Gallus gallus RCJMB04_33n14 (NADH dehydrogenase [ubiquinone] flavoprotein 1, mitochondrial)

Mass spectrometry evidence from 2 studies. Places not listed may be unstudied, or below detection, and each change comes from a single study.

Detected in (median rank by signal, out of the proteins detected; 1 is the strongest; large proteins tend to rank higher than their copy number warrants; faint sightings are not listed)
• chondrogenic micromass culture	no. 810 of 5900 (1 study)
• breast muscle	no. 570 of 1300 (1 study)

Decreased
• chondrogenic micromass cultures from chicken embryonic limb bud chondroprogenitor cells; day 15 vs day 1 of chondrogenic culture: 1.5× (n=3)